# PIP 40:6

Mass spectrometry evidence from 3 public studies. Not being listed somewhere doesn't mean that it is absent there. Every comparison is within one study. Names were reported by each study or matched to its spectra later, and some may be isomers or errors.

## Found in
- A549-ACE2 cells (Homo sapiens)	1 study
- brain (Mus musculus)	1 study
- colon (Mus musculus)	1 study
- heart (Mus musculus)	1 study
- kidney (Mus musculus)	1 study
- liver (Mus musculus)	1 study
- lung (Mus musculus)	1 study
- skeletal muscle (Mus musculus)	1 study
- small intestine (Mus musculus)	1 study
- spleen (Mus musculus)	1 study
- stomach (Mus musculus)	1 study
- testis (Mus musculus)	1 study
- embryonic fibroblasts (Mus musculus)	1 study
- cerebral cortex (Mus musculus)	1 study

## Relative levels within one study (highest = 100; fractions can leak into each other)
- Mus musculus: kidney 100, brain 36, spleen 30, lung 27, down to white adipose tissue 4

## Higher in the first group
- embryonic brain cortex of C57BL/6N mice | Mboat7 knockout vs heterozygous, at E11.5 | 4-fold (n=3)
- embryonic brain cortex of C57BL/6N mice | Mboat7 knockout vs heterozygous, at E12.5 | 4.2-fold (n=3)
- embryonic brain cortex of C57BL/6N mice | neural-specific (Sox1-Cre) Mboat7 knockout vs Sox1-Cre heterozygous, at E12.5 | 4.2-fold (n=4)
- embryonic brain cortex of C57BL/6N mice | Mboat7 knockout vs heterozygous, at E13.5 | 5.8-fold (n=6)
- embryonic brain cortex of C57BL/6N mice | neural-specific (Sox1-Cre) Mboat7 knockout vs Sox1-Cre heterozygous, at E13.5 | 5.9-fold (n=3)
- immortalized mouse embryonic fibroblasts | LPIAT1 knockout vs wild type | 1.7-fold (n=8)

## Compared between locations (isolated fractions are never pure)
- Mus musculus | white adipose tissue vs liver | 6.4-fold lower (n=3)